Szrd1 SUZ RNA-binding domain-containing in Rattus norvegicus [Q5XIA2]

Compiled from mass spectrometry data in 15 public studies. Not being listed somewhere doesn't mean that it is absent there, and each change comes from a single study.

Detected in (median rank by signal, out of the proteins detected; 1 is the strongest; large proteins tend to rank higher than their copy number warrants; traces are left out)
cardiomyocytes [#1400 of 4000 (1 study)]
primitive heart tube [#2500 of 7100 (1 study)]
heart primordium [#2600 of 7200 (1 study)]
heart [#2100 of 4200 (5 studies, 750 to 4400)]
PC12 cells [#2100 of 3900 (1 study)]
INS-1 832/13 cells [#2000 of 3200 (1 study)]
kidney [#3300 of 7600 (2 studies, 2900 to 3700)]
bone marrow mesenchymal stromal cells [#3300 of 7300 (1 study)]
left atrium [#2900 of 5600 (1 study)]
right atrium [#3000 of 5700 (1 study)]
left ventricle [#3200 of 5400 (1 study)]
right ventricle [#3200 of 5300 (1 study)]
hippocampus [#4500 of 7300 (2 studies, 3900 to 5100)]
glomerulus [#4300 of 6200 (1 study)]